WARS1 Tryptophan--tRNA ligase, cytoplasmic, Felis catus

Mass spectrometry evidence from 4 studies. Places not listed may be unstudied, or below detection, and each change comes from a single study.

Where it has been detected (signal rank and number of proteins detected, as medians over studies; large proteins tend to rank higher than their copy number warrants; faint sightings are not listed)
- brain — #170 of 1300 (1 study)
- renal cortex — #440 of 2600 (1 study)
- renal medulla — #490 of 2400 (1 study)
- blood serum — #450 of 1600 (1 study)
- oocytes — #950 of 3200 (1 study)